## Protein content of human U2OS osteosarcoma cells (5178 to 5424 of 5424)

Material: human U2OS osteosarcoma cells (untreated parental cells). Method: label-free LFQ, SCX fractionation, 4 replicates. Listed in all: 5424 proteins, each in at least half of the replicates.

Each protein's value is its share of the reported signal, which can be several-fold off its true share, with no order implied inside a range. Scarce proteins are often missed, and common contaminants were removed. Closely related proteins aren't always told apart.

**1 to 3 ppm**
ABCB8 [Q9NUT2]; ACADSB [P45954]; ACD [Q96AP0]; AGAP3 [Q96P47]; AGO3 [Q9H9G7]; AKR1C3 [P42330]; ALAD [P13716]; ALDH1A1 [P00352]; ARID3A [Q99856]; ARID4A [P29374]; ATG2A [Q2TAZ0]; BBX [Q8WY36]; BRCA2 [P51587]; C9orf40 [Q8IXQ3]; CAPN15 [O75808]; CCDC102A [Q96A19]; CCM2 [Q9BSQ5].
COA1 [Q9GZY4]; COQ8A [Q8NI60]; CTSV [O60911]; DCLK1 [O15075]; DEGS1 [O15121]; DHX35 [Q9H5Z1]; DICER1 [Q9UPY3]; DIS3L [Q8TF46]; DPH6 [Q7L8W6]; DTNBP1 [Q96EV8]; ENGASE [Q8NFI3]; EPB41L1 [Q9H4G0]; EPPK1 [P58107]; ERICH1 [Q86X53]; F3 [P13726]; FAHD2B [Q6P2I3]; FAM169A [Q9Y6X4].
FAM53C [Q9NYF3]; FBXL6 [Q8N531]; FBXO2 [Q9UK22]; FBXO21 [O94952]; FBXO38 [Q6PIJ6]; FBXO4 [Q9UKT5]; FKBP14 [Q9NWM8]; GGT7 [Q9UJ14]; GOLGA5 [Q8TBA6]; GRK6 [P43250]; GTF2H3 [Q13889]; HAUS8 [Q9BT25]; HERC1 [Q15751]; HEXIM2 [Q96MH2]; HLA-G [P17693]; HOMER1 [Q86YM7]; HPS5 [Q9UPZ3].
HPS6 [Q86YV9]; ICE1 [Q9Y2F5]; IL17RA [Q96F46]; ITM2B [Q9Y287]; JAK1 [P23458]; KCNAB2 [Q13303]; KCTD12 [Q96CX2]; KIF1A [Q12756]; KLHL25 [Q9H0H3]; KYNU [Q16719]; LAYN [Q6UX15]; LCOR [Q96JN0]; LYN [P07948]; MAD2L1BP [Q15013]; MANBAL [Q9NQG1]; MAP3K2 [Q9Y2U5]; MAPK9 [P45984].
MAPT [P10636]; MEAK7 [Q6P9B6]; MED13 [Q9UHV7]; MED27 [Q6P2C8]; MED8 [Q96G25]; MELK [Q14680]; MFGE8 [Q08431]; MGAT2 [Q10469]; MINK1 [Q8N4C8]; MLLT1 [Q03111]; MRM2 [Q9UI43]; MSL1 [Q68DK7]; NAA80 [Q93015]; NARF [Q9UHQ1]; NBR1 [Q14596]; NFX1 [Q12986]; NME6 [O75414].
NXT1 [Q9UKK6]; PDE2A [O00408]; PDLIM3 [Q53GG5]; PFKFB3 [Q16875]; PHF12 [Q96QT6]; PHKA1 [P46020]; PLD1 [Q13393]; PLSCR1 [O15162]; PPA2 [Q9H2U2]; PPL [O60437]; PPM1D [O15297]; PRAME [P78395]; PXDN [Q92626]; RAB24 [Q969Q5]; RABGAP1L [Q5R372]; RAD17 [O75943]; RAD54L2 [Q9Y4B4].
RNF10 [Q8N5U6]; RNF123 [Q5XPI4]; RNF216 [Q9NWF9]; RPS6KA4 [O75676]; RPS6KB2 [Q9UBS0]; RPUSD4 [Q96CM3]; RTN4IP1 [Q8WWV3]; RUNDC1 [Q96C34]; SASS6 [Q6UVJ0]; SCARA3 [Q6AZY7]; SCML2 [Q9UQR0]; SCO2 [O43819]; SDC2 [P34741]; SERPINE2 [P07093]; SESTD1 [Q86VW0]; SH3PXD2A [Q5TCZ1]; SHB [Q15464].
SLC25A20 [O43772]; SLC9A1 [P19634]; SLX4 [Q8IY92]; SOX9 [P48436]; SRGAP1 [Q7Z6B7]; SRR [Q9GZT4]; SULT1A4/SULT1A3 [P0DMN0]; TAF5L [O75529]; TAP2 [Q03519]; TDP1 [Q9NUW8]; TDRKH [Q9Y2W6]; TFAP4 [Q01664]; TFE3 [P19532]; THAP4 [Q8WY91]; THNSL1 [Q8IYQ7]; TICRR [Q7Z2Z1]; TMEM179B [Q7Z7N9].
TMEM222 [Q9H0R3]; TMEM70 [Q9BUB7]; TNFAIP2 [Q03169]; TOR3A [Q9H497]; TPPP3 [Q9BW30]; TPST2 [O60704]; TRAPPC13 [A5PLN9]; TRPM4 [Q8TD43]; TSC1 [Q92574]; TTC21B [Q7Z4L5]; UNC119 [Q13432]; USP33 [Q8TEY7]; VPS8 [Q8N3P4]; VRK3 [Q8IV63]; WDFY3 [Q8IZQ1]; YY1AP1/GON4L [Q9H869]; ZNF768 [Q9H5H4].

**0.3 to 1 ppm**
AFAP1 [Q8N556]; ALG3 [Q92685]; AMBRA1 [Q9C0C7]; APAF1 [O14727]; APOBEC3F [Q8IUX4]; ARHGAP11A [Q6P4F7]; ASNSD1 [Q9NWL6]; ASXL2 [Q76L83]; ATG101 [Q9BSB4]; ATRX [P46100]; BASP1 [P80723]; BICD1 [Q96G01]; BLOC1S1 [P78537]; BMPR1A [P36894]; BRPF1 [P55201].
CASKIN2 [Q8WXE0]; CBLL1 [Q75N03]; CCDC174 [Q6PII3]; CD109 [Q6YHK3]; CDC42EP3 [Q9UKI2]; CENPO [Q9BU64]; CYLD [Q9NQC7]; DGCR8 [Q8WYQ5]; DPH3 [Q96FX2]; DROSHA [Q9NRR4]; DSTYK [Q6XUX3]; EPC1 [Q9H2F5]; FARP1 [Q9Y4F1]; FIGNL1 [Q6PIW4]; FOLR1 [P15328].
GRN [P28799]; GTPBP3 [Q969Y2]; HIRA [P54198]; HMG20B [Q9P0W2]; INPP5F [Q9Y2H2]; IPO13 [O94829]; KCTD10 [Q9H3F6]; KCTD15 [Q96SI1]; KDM3A [Q9Y4C1]; KIAA0930 [Q6ICG6]; KIAA2013 [Q8IYS2]; KIF18A [Q8NI77]; KMT2B [Q9UMN6]; LRCH1 [Q9Y2L9]; LRRC4B [Q9NT99].
LZTS2 [Q9BRK4]; MAGEA11 [P43364]; MAGEA8 [P43361]; MIB1 [Q86YT6]; MSRB3 [Q8IXL7]; MTMR4 [Q9NYA4]; NFKBIE [O00221]; NGRN [Q9NPE2]; NRDE2 [Q9H7Z3]; NSD1 [Q96L73]; PABPC4L [P0CB38]; PCCA [P05165]; PKP3 [Q9Y446]; PLEKHA1 [Q9HB21]; PLEKHA2 [Q9HB19].
POC1A [Q8NBT0]; POLR2F [P61218]; PRPF40B [Q6NWY9]; PRR14 [Q9BWN1]; PTER [Q96BW5]; RASSF8 [Q8NHQ8]; RELCH [Q9P260]; RETREG2 [Q8NC44]; RGS12 [O14924]; RNASEL [Q05823]; RUNX1 [Q01196]; SECISBP2L [Q93073]; SGO2 [Q562F6]; SH2B1 [Q9NRF2]; SLC25A32 [Q9H2D1].
SLFN5 [Q08AF3]; SPG11 [Q96JI7]; SS18L1 [O75177]; SSH2 [Q76I76]; STX2 [P32856]; TAF1 [P21675]; TEPSIN [Q96N21]; TLK1 [Q9UKI8]; TMEM63B [Q5T3F8]; TOP3B [O95985]; TPPP [O94811]; VPS72 [Q15906]; ZDHHC5 [Q9C0B5]; ZFYVE1 [Q9HBF4]; ZMIZ1 [Q9ULJ6].

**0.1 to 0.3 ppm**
C8orf76 [Q96K31]; MACO1 [Q8N5G2]; RNASEH1 [O60930]; ZCCHC7 [Q8N3Z6].